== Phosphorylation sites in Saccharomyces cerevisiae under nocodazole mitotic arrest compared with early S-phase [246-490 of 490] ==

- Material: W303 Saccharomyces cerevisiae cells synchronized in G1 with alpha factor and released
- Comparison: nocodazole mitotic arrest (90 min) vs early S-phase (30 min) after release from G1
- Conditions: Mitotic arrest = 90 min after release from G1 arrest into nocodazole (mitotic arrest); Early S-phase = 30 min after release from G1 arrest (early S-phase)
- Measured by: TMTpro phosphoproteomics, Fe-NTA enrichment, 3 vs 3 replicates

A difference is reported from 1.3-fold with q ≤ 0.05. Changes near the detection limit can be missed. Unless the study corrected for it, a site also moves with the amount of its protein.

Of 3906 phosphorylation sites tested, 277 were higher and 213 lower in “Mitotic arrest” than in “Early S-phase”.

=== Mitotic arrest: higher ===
- TDA11 S263 (Topoisomerase I damage affected protein 11) [P38854] [1.8×, 3/3 agree]
- NUP1 T313 (Nucleoporin NUP1) [P20676] [1.8×, 3/3 agree]
- DDR48 S179 (Stress protein DDR48) [P18899] [1.8×, 3/3 agree]
- YOR1 S49 (Oligomycin resistance ATP-dependent permease YOR1) [P53049] [1.8×, 3/3 agree]
- HSF1 S450 (Heat shock transcription factor) [P10961] [1.8×, 3/3 agree]
- MLF3 S171 (Protein MLF3) [P32047] [1.8×, 3/3 agree]
- DBF4 S623 (DDK kinase regulatory subunit DBF4) [P32325] [1.8×, 3/3 agree]
- THO1 S68 (Protein THO1) [P40040] [1.8×, 3/3 agree]
- FIN1 S148 (Filament protein FIN1) [Q03898] [1.8×, 3/3 agree]
- SLK19 S285 (Kinetochore protein SLK19) [Q08581] [1.8×, 3/3 agree]
- ASK1 S118 (DASH complex subunit ASK1) [P35734] [1.7×, 3/3 agree]
- GLC8 S184 (Protein GLC8) [P41818] [1.7×, 3/3 agree]
- SLK19 S216 (Kinetochore protein SLK19) [Q08581] [1.7×, 3/3 agree]
- CWC21 T121 (Pre-mRNA-splicing factor CWC21) [Q03375] [1.7×, 3/3 agree]
- PRP45 S374 (Pre-mRNA-processing protein 45) [P28004] [1.7×, 3/3 agree]
- SEC16 S759 (COPII coat assembly protein SEC16) [P48415] [1.7×, 3/3 agree]
- DDR48 S383 (Stress protein DDR48) [P18899] [1.7×, 3/3 agree]
- ACE2 S385 (Metallothionein expression activator) [P21192] [1.7×, 3/3 agree]
- POL32 S306 (DNA polymerase delta subunit 3) [P47110] [1.7×, 3/3 agree]
- NRM1 T207 (Transcription factor NRM1) [P53718] [1.7×, 3/3 agree]
- ASK1 T276 (DASH complex subunit ASK1) [P35734] [1.7×, 3/3 agree]
- DDR48 S407 (Stress protein DDR48) [P18899] [1.7×, 3/3 agree]
- DDR48 S363 (Stress protein DDR48) [P18899] [1.7×, 3/3 agree]
- NSR1 S96 (Nuclear localization sequence-binding protein) [P27476] [1.7×, 3/3 agree]
- SEC16 S2144 (COPII coat assembly protein SEC16) [P48415] [1.7×, 3/3 agree]
- CUE5 T364 (Ubiquitin-binding protein CUE5) [Q08412] [1.7×, 3/3 agree]
- GLC8 S224 (Protein GLC8) [P41818] [1.7×, 3/3 agree]
- LMO1 S538 (ELMO family protein LMO1) [Q07799] [1.6×, 3/3 agree]
- YPR022C S20 (Zinc finger protein YPR022C) [Q12139] [1.6×, 3/3 agree]
- FPR1 T34 (FK506-binding protein 1) [P20081] [1.6×, 3/3 agree]
- RPL39 T31 (Large ribosomal subunit protein eL39) [P04650] [1.6×, 3/3 agree]
- DDR48 S214 (Stress protein DDR48) [P18899] [1.6×, 3/3 agree]
- NET1 S1164 (Nucleolar protein NET1) [P47035] [1.6×, 3/3 agree]
- MIX17 S8 (Mitochondrial intermembrane space cysteine motif-containing protein MIX17) [Q03667] [1.6×, 3/3 agree]
- NSR1 S91 (Nuclear localization sequence-binding protein) [P27476] [1.6×, 3/3 agree]
- SUR7 S293 (Protein SUR7) [P54003] [1.6×, 3/3 agree]
- SLI15 S280 (Inner centromere protein SLI15) [P38283] [1.6×, 3/3 agree]
- RTS1 S114 (Serine/threonine-protein phosphatase 2A 56 kDa regulatory subunit delta isoform) [P38903] [1.6×, 3/3 agree]
- YLR257W S137 (Uncharacterized protein YLR257W) [Q06146] [1.6×, 3/3 agree]
- DDR48 S337 (Stress protein DDR48) [P18899] [1.6×, 3/3 agree]
- DDR48 Y346 (Stress protein DDR48) [P18899] [1.6×, 3/3 agree]
- NUP1 S18 (Nucleoporin NUP1) [P20676] [1.6×, 3/3 agree]
- SNQ2 S80 (Protein SNQ2) [P32568] [1.6×, 3/3 agree]
- DIG2 S124 (Down-regulator of invasive growth 2) [Q03373] [1.6×, 3/3 agree]
- NUP60 T460 (Nucleoporin NUP60) [P39705] [1.6×, 3/3 agree]
- NDD1 S527 (Nuclear division defective protein 1) [Q08887] [1.6×, 3/3 agree]
- DDR48 S251 (Stress protein DDR48) [P18899] [1.6×, 3/3 agree]
- ZEO1 S40 (Protein ZEO1) [Q08245] [1.6×, 3/3 agree]
- PSH1 S293 (RING finger protein PSH1) [Q12161] [1.5×, 3/3 agree]
- PDS1 S277 (Securin) [P40316] [1.5×, 3/3 agree]
- RFA2 S122 (Replication factor A protein 2) [P26754] [1.5×, 3/3 agree]
- DIG1 S269 (Down-regulator of invasive growth 1) [Q03063] [1.5×, 3/3 agree]
- CYC8 S817 (General transcriptional corepressor CYC8) [P14922] [1.5×, 3/3 agree]
- KIC1 T620 (Serine/threonine-protein kinase KIC1) [P38692] [1.5×, 3/3 agree]
- STE20 S313 (Serine/threonine-protein kinase STE20) [Q03497] [1.5×, 3/3 agree]
- TCO89 S138 (Target of rapamycin complex 1 subunit TCO89) [Q08921] [1.5×, 3/3 agree]
- DPB4 S183 (DNA polymerase epsilon subunit D) [Q04603] [1.5×, 3/3 agree]
- CUE5 T359 (Ubiquitin-binding protein CUE5) [Q08412] [1.5×, 3/3 agree]
- SKG3 S701 (Protein SKG3) [Q06315] [1.5×, 3/3 agree]
- CDS1 S248 (Phosphatidate cytidylyltransferase) [P38221] [1.5×, 3/3 agree]
- PDS1 S292 (Securin) [P40316] [1.5×, 3/3 agree]
- STM1 T191 (Suppressor protein STM1) [P39015] [1.5×, 3/3 agree]
- MMR1 T12 (Mitochondrial MYO2 receptor-related protein 1) [Q06324] [1.5×, 3/3 agree]
- DDR48 S183 (Stress protein DDR48) [P18899] [1.5×, 3/3 agree]
- DDR48 S340 (Stress protein DDR48) [P18899] [1.5×, 3/3 agree]
- HSP12 S59 (12 kDa heat shock protein) [P22943] [1.5×, 3/3 agree]
- YMR114C S338 (Abasic site processing protein YMR114C) [Q04471] [1.5×, 3/3 agree]
- FIN1 S134 (Filament protein FIN1) [Q03898] [1.5×, 3/3 agree]
- BUD4 S149 (Bud site selection protein 4) [P47136] [1.5×, 3/3 agree]
- DDR48 Y266 (Stress protein DDR48) [P18899] [1.5×, 3/3 agree]
- STP3 S111 (Zinc finger protein STP3) [Q05937] [1.5×, 3/3 agree]
- FIR1 S450 (Factor interacting with REF2) [P40020] [1.5×, 3/3 agree]
- SPC42 T357 (Spindle pole body component SPC42) [P36094] [1.5×, 3/3 agree]
- FYV8 S372 (Protein FYV8) [P46949] [1.5×, 3/3 agree]
- TMA17 S68 (Translation machinery-associated protein 17) [Q12513] [1.5×, 3/3 agree]
- IGD1 S83 (Inhibitor of glycogen debranching 1) [P43598] [1.5×, 3/3 agree]
- NSR1 S97 (Nuclear localization sequence-binding protein) [P27476] [1.5×, 3/3 agree]
- EAP1 S198 (Protein EAP1) [P36041] [1.5×, 3/3 agree]
- SAC7 S16 (GTPase-activating protein SAC7) [P17121] [1.5×, 3/3 agree]
- DUO1 S225 (DASH complex subunit DUO1) [P53168] [1.5×, 3/3 agree]
- BNI4 S364 (Protein BNI4) [P53858] [1.5×, 3/3 agree]
- RCK2 S46 (Serine/threonine-protein kinase RCK2) [P38623] [1.5×, 3/3 agree]
- PRP45 S370 (Pre-mRNA-processing protein 45) [P28004] [1.5×, 3/3 agree]
- PAR32 S174 (Protein PAR32) [Q12515] [1.5×, 3/3 agree]
- KSP1 S815 (Serine/threonine-protein kinase KSP1) [P38691] [1.5×, 3/3 agree]
- RPL37B T5 (Large ribosomal subunit protein eL37B) [P51402] [1.5×, 3/3 agree]
- DUO1 S221 (DASH complex subunit DUO1) [P53168] [1.5×, 3/3 agree]
- ACF4 T49 (Assembly-complementing factor 4) [P47129] [1.4×, 3/3 agree]
- NSR1 S90 (Nuclear localization sequence-binding protein) [P27476] [1.4×, 3/3 agree]
- MBF1 T51 (Multiprotein-bridging factor 1) [O14467] [1.4×, 3/3 agree]
- DNM1 Y131 (Dynamin-related protein DNM1) [P54861] [1.4×, 3/3 agree]
- GIP3 S250 (GLC7-interacting protein 3) [Q03016] [1.4×, 3/3 agree]
- HSP12 S73 (12 kDa heat shock protein) [P22943] [1.4×, 3/3 agree]
- CIC1 T15 (Proteasome-interacting protein CIC1) [P38779] [1.4×, 3/3 agree]
- CBF1 S59 (Centromere-binding protein 1) [P17106] [1.4×, 3/3 agree]
- MIG1 S377 (Regulatory protein MIG1) [P27705] [1.4×, 3/3 agree]
- BUD3 S1149 (Bud site selection protein 3) [P25558] [1.4×, 3/3 agree]
- SOD1 S135 (Superoxide dismutase [Cu-Zn]) [P00445] [1.4×, 3/3 agree]
- NUP60 S382 (Nucleoporin NUP60) [P39705] [1.4×, 3/3 agree]
- CHS2 S100 (Chitin synthase 2) [P14180] [1.4×, 3/3 agree]
- EXO84 S19 (Exocyst complex component EXO84) [P38261] [1.4×, 3/3 agree]
- BUD3 S913 (Bud site selection protein 3) [P25558] [1.4×, 3/3 agree]
- TY1A-LR4 S36 (Transposon Ty1-LR4 Gag polyprotein) [P0C2I8] [1.4×, 3/3 agree]
- MBF1 S28 (Multiprotein-bridging factor 1) [O14467] [1.4×, 3/3 agree]
- YBT1 S944 (ATP-dependent bile acid permease) [P32386] [1.4×, 3/3 agree]
- CHS2 S217 (Chitin synthase 2) [P14180] [1.4×, 3/3 agree]
- IST2 T850 (Increased sodium tolerance protein 2) [P38250] [1.4×, 3/3 agree]
- YML053C S62 (Uncharacterized protein YML053C) [Q04978] [1.4×, 3/3 agree]
- LRS4 S333 (Monopolin complex subunit LRS4) [Q04087] [1.4×, 3/3 agree]
- YTA7 T212 (ATPase histone chaperone YTA7) [P40340] [1.4×, 3/3 agree]
- SAC7 S491 (GTPase-activating protein SAC7) [P17121] [1.4×, 3/3 agree]
- SEG1 S923 (Eisosome protein SEG1) [Q04279] [1.4×, 3/3 agree]
- PAR32 S246 (Protein PAR32) [Q12515] [1.4×, 3/3 agree]
- VHS2 T160 (Protein VHS2) [P40463] [1.4×, 3/3 agree]
- VPS64 S36 (Vacuolar protein sorting-associated protein 64) [Q03944] [1.4×, 3/3 agree]
- NET1 S385 (Nucleolar protein NET1) [P47035] [1.4×, 3/3 agree]
- PKC1 S609 (Protein kinase C-like 1) [P24583] [1.4×, 3/3 agree]
- SLX9 S125 (Ribosome biogenesis protein SLX9) [P53251] [1.4×, 3/3 agree]
- EXO84 S31 (Exocyst complex component EXO84) [P38261] [1.4×, 3/3 agree]
- PRB1 S58 (Cerevisin) [P09232] [1.4×, 3/3 agree]
- DDR48 S348 (Stress protein DDR48) [P18899] [1.4×, 3/3 agree]
- KSP1 S903 (Serine/threonine-protein kinase KSP1) [P38691] [1.4×, 3/3 agree]
- POL32 T307 (DNA polymerase delta subunit 3) [P47110] [1.4×, 3/3 agree]
- BUD3 S1614 (Bud site selection protein 3) [P25558] [1.4×, 3/3 agree]
- YMR295C S41 (Uncharacterized protein YMR295C) [Q03559] [1.4×, 3/3 agree]
- IGD1 S64 (Inhibitor of glycogen debranching 1) [P43598] [1.4×, 3/3 agree]
- SRC1 S85 (Inner nuclear membrane protein SRC1) [Q03707] [1.4×, 3/3 agree]
- KSP1 S827 (Serine/threonine-protein kinase KSP1) [P38691] [1.4×, 3/3 agree]
- DUO1 T30 (DASH complex subunit DUO1) [P53168] [1.4×, 3/3 agree]
- CST6 T401 (ATF/CREB activator 2) [P40535] [1.4×, 3/3 agree]
- IGO2 S128 (mRNA stability protein IGO2) [Q9P305] [1.4×, 3/3 agree]
- CAF120 S538 (CCR4-NOT transcriptional complex subunit CAF120) [P53836] [1.3×, 3/3 agree]
- STM1 T100 (Suppressor protein STM1) [P39015] [1.3×, 3/3 agree]
- DDR48 S287 (Stress protein DDR48) [P18899] [1.3×, 3/3 agree]
- MTL1 S494 (Protein MTL1) [P53214] [1.3×, 3/3 agree]
- TY1A-DR2 S363 (Transposon Ty1-DR2 Gag polyprotein) [Q03964] [1.3×, 3/3 agree]
- YGR126W S60 (Uncharacterized protein YGR126W) [P53274] [1.3×, 3/3 agree]
- BUD21 S13 (U3 small nucleolar RNA-associated protein 16) [Q08492] [1.3×, 3/3 agree]
- ACM1 S188 (APC/C-CDH1 modulator 1) [Q08981] [1.3×, 3/3 agree]
- SEC16 S806 (COPII coat assembly protein SEC16) [P48415] [1.3×, 3/3 agree]
- CTR9 S1017 (RNA polymerase-associated protein CTR9) [P89105] [1.3×, 3/3 agree]
- KSP1 S902 (Serine/threonine-protein kinase KSP1) [P38691] [1.3×, 3/3 agree]
- ZDS1 S277 (Protein ZDS1) [P50111] [1.3×, 3/3 agree]
- UME6 S59 (Transcriptional regulatory protein UME6) [P39001] [1.3×, 3/3 agree]
- RRP15 S28 (Ribosomal RNA-processing protein 15) [Q06511] [1.3×, 3/3 agree]
- SAK1 S966 (SNF1-activating kinase 1) [P38990] [1.3×, 3/3 agree]
- CYC8 S741 (General transcriptional corepressor CYC8) [P14922] [1.3×, 3/3 agree]
- STF2 S69 (ATPase-stabilizing factor 15 kDa protein) [P16965] [1.3×, 3/3 agree]
- IST2 S767 (Increased sodium tolerance protein 2) [P38250] [1.3×, 3/3 agree]
- CRZ1 S410 (Transcriptional regulator CRZ1) [P53968] [1.3×, 3/3 agree]
- HER1 T128 (HMG2-induced ER-remodeling protein 1) [Q12276] [1.3×, 3/3 agree]
- GCS1 S168 (ADP-ribosylation factor GTPase-activating protein GCS1) [P35197] [1.3×, 3/3 agree]
- RPG1 S893 (Eukaryotic translation initiation factor 3 subunit A) [P38249] [1.3×, 3/3 agree]
- WHI5 S154 (G1-specific transcriptional repressor WHI5) [Q12416] [1.3×, 3/3 agree]

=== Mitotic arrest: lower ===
- UTP23 S186 (rRNA-processing protein UTP23) [Q12339] [1.5×, 3/3 agree]
- LRE1 S244 (Laminarase-resistance protein LRE1) [P25579] [1.5×, 3/3 agree]
- DIG2 S225 (Down-regulator of invasive growth 2) [Q03373] [1.5×, 3/3 agree]
- TCO89 S258 (Target of rapamycin complex 1 subunit TCO89) [Q08921] [1.5×, 3/3 agree]
- ABP1 T157 (Actin-binding protein) [P15891] [1.5×, 3/3 agree]
- ASM4 S458 (Nucleoporin ASM4) [Q05166] [1.5×, 3/3 agree]
- BOI1 S393 (BEM1-interacting protein 1) [P38041] [1.5×, 3/3 agree]
- CHS3 S40 (Chitin synthase 3) [P29465] [1.5×, 3/3 agree]
- TRM2 S92 (tRNA (uracil(54)-C(5))-methyltransferase) [P33753] [1.5×, 3/3 agree]
- SLI15 T474 (Inner centromere protein SLI15) [P38283] [1.5×, 3/3 agree]
- EAF7 S200 (Chromatin modification-related protein EAF7) [P53911] [1.5×, 3/3 agree]
- SPP41 S1014 (Protein SPP41) [P38904] [1.5×, 3/3 agree]
- KEL1 S1003 (Kelch repeat-containing protein 1) [P38853] [1.5×, 3/3 agree]
- AXL2 S730 (Axial budding pattern protein 2) [P38928] [1.5×, 3/3 agree]
- YLR345W S389 (Putative 6-phosphofructo-2-kinase/fructose-2,6-bisphosphatase YLR345W) [Q06137] [1.5×, 3/3 agree]
- YER130C S164 (Zinc finger protein YER130C) [P39959] [1.5×, 3/3 agree]
- HEK2 S360 (Heterogeneous nuclear rnp K-like protein 2) [P38199] [1.5×, 3/3 agree]
- YEF3 S1040 (Elongation factor 3A) [P16521] [1.5×, 3/3 agree]
- HLR1 T17 (Protein HLR1) [Q04429] [1.5×, 3/3 agree]
- NOP13 T105 (Nucleolar protein 13) [P53883] [1.5×, 3/3 agree]
- PAL1 T23 (Protein PAL1) [Q05518] [1.5×, 3/3 agree]
- SPT2 S173 (Protein SPT2) [P06843] [1.5×, 3/3 agree]
- BOI1 S128 (BEM1-interacting protein 1) [P38041] [1.5×, 3/3 agree]
- AIM21 S257 (Altered inheritance of mitochondria protein 21) [P40563] [1.4×, 3/3 agree]
- CRN1 T520 (Coronin-like protein) [Q06440] [1.4×, 3/3 agree]
- ZDS2 S454 (Protein ZDS2) [P54786] [1.4×, 3/3 agree]
- RPL24B T64 (Large ribosomal subunit protein eL24B) [P24000] [1.4×, 3/3 agree]
- NBP1 S265 (NAP1-binding protein) [P52919] [1.4×, 3/3 agree]
- CMR1 S64 (DNA damage-binding protein CMR1) [Q12510] [1.4×, 3/3 agree]
- YLR257W S129 (Uncharacterized protein YLR257W) [Q06146] [1.4×, 3/3 agree]
- DOT6 S318 (Transcriptional regulatory protein DOT6) [P40059] [1.4×, 3/3 agree]
- ABP1 S156 (Actin-binding protein) [P15891] [1.4×, 3/3 agree]
- UTP22 S10 (U3 small nucleolar RNA-associated protein 22) [P53254] [1.4×, 3/3 agree]
- MPP10 S177 (U3 small nucleolar RNA-associated protein MPP10) [P47083] [1.4×, 3/3 agree]
- RTS3 S64 (Protein phosphatase type 2A regulatory subunit RTS3) [P53289] [1.4×, 3/3 agree]
- UBP10 S128 (Ubiquitin carboxyl-terminal hydrolase 10) [P53874] [1.4×, 3/3 agree]
- YJL144W S18 (Uncharacterized protein YJL144W) [P47009] [1.4×, 3/3 agree]
- PSP2 S238 (Protein PSP2) [P50109] [1.4×, 3/3 agree]
- PXL1 T116 (Paxillin-like protein 1) [P36166] [1.4×, 3/3 agree]
- STB1 S253 (Protein STB1) [P42845] [1.4×, 3/3 agree]
- RPC53 S182 (DNA-directed RNA polymerase III subunit RPC4) [P25441] [1.4×, 3/3 agree]
- DOT6 S313 (Transcriptional regulatory protein DOT6) [P40059] [1.4×, 3/3 agree]
- STP4 S214 (Zinc finger protein STP4) [Q07351] [1.4×, 3/3 agree]
- YGR130C Y71 (Uncharacterized protein YGR130C) [P53278] [1.4×, 3/3 agree]
- HOS4 S275 (Protein HOS4) [P40480] [1.4×, 3/3 agree]
- WTM2 S421 (Transcriptional modulator WTM2) [Q12206] [1.4×, 3/3 agree]
- HEK2 S362 (Heterogeneous nuclear rnp K-like protein 2) [P38199] [1.4×, 3/3 agree]
- RCR2 S189 (Protein RCR2) [Q03446] [1.4×, 3/3 agree]
- LRE1 S112 (Laminarase-resistance protein LRE1) [P25579] [1.4×, 3/3 agree]
- RPC53 S119 (DNA-directed RNA polymerase III subunit RPC4) [P25441] [1.4×, 3/3 agree]
- SNT1 S416 (Probable DNA-binding protein SNT1) [P25357] [1.4×, 3/3 agree]
- NAF1 S255 (H/ACA ribonucleoprotein complex non-core subunit NAF1) [P53919] [1.4×, 3/3 agree]
- TRM2 S93 (tRNA (uracil(54)-C(5))-methyltransferase) [P33753] [1.4×, 3/3 agree]
- CRP1 T182 (Cruciform DNA-recognizing protein 1) [P38845] [1.4×, 3/3 agree]
- RXT2 S249 (Transcriptional regulatory protein RXT2) [P38255] [1.4×, 3/3 agree]
- GLO3 S389 (ADP-ribosylation factor GTPase-activating protein GLO3) [P38682] [1.4×, 3/3 agree]
- PBP1 S436 (PAB1-binding protein 1) [P53297] [1.4×, 3/3 agree]
- TOD6 T475 (Transcriptional regulatory protein TOD6) [P34219] [1.4×, 3/3 agree]
- SHE3 S394 (SWI5-dependent HO expression protein 3) [P38272] [1.4×, 3/3 agree]
- HHO1 S173 (Histone H1) [P53551] [1.4×, 3/3 agree]
- SHS1 S447 (Seventh homolog of septin 1) [Q07657] [1.4×, 3/3 agree]
- YEF3 S1039 (Elongation factor 3A) [P16521] [1.4×, 3/3 agree]
- SEC9 S315 (Protein transport protein SEC9) [P40357] [1.4×, 3/3 agree]
- GCS1 S260 (ADP-ribosylation factor GTPase-activating protein GCS1) [P35197] [1.4×, 3/3 agree]
- SMY2 T129 (Protein SMY2) [P32909] [1.4×, 3/3 agree]
- STE12 S226 (Protein STE12) [P13574] [1.3×, 3/3 agree]
- AIM21 S477 (Altered inheritance of mitochondria protein 21) [P40563] [1.3×, 3/3 agree]
- YJL049W S410 (Uncharacterized protein YJL049W) [P47048] [1.3×, 3/3 agree]
- MAK21 S62 (Ribosome biogenesis protein MAK21) [Q12176] [1.3×, 3/3 agree]
- ASK1 S250 (DASH complex subunit ASK1) [P35734] [1.3×, 3/3 agree]
- RCN2 S188 (Regulator of calcineurin 2) [Q12044] [1.3×, 3/3 agree]
- DED1 S190 (ATP-dependent RNA helicase DED1) [P06634] [1.3×, 3/3 agree]
- YML133C S1007 (Y' element ATP-dependent helicase YML133C) [Q03099] [1.3×, 3/3 agree]
- ABF1 S467 (ARS-binding factor 1) [P14164] [1.3×, 3/3 agree]
- YMR124W S348 (Uncharacterized protein YMR124W) [P39523] [1.3×, 3/3 agree]
- NUP145 S308 (Nucleoporin NUP145) [P49687] [1.3×, 3/3 agree]
- BRE5 S187 (UBP3-associated protein BRE5) [P53741] [1.3×, 3/3 agree]
- RRB1 S5 (Ribosome assembly protein RRB1) [Q04225] [1.3×, 3/3 agree]
- CBF1 T138 (Centromere-binding protein 1) [P17106] [1.3×, 3/3 agree]
- HHO1 S174 (Histone H1) [P53551] [1.3×, 3/3 agree]
- SET6 S260 (Potential protein lysine methyltransferase SET6) [Q12529] [1.3×, 3/3 agree]
- NBA1 S177 (Protein NBA1) [Q08229] [1.3×, 3/3 agree]
- YMR124W S795 (Uncharacterized protein YMR124W) [P39523] [1.3×, 3/3 agree]
- RPL7B T8 (Large ribosomal subunit protein uL30B) [Q12213] [1.3×, 3/3 agree]
- DSN1 S69 (Kinetochore-associated protein DSN1) [P40568] [1.3×, 3/3 agree]
- GPM1 S116 (Phosphoglycerate mutase 1) [P00950] [1.3×, 3/3 agree]
- RDI1 S40 (Rho GDP-dissociation inhibitor) [Q12434] [1.3×, 3/3 agree]
- TIF3 S86 (Eukaryotic translation initiation factor 4B) [P34167] [1.3×, 3/3 agree]
- SUI3 S112 (Eukaryotic translation initiation factor 2 subunit beta) [P09064] [1.3×, 3/3 agree]
- PSP1 S34 (Protein PSP1) [P50896] [1.3×, 3/3 agree]
- STB1 S89 (Protein STB1) [P42845] [1.3×, 3/3 agree]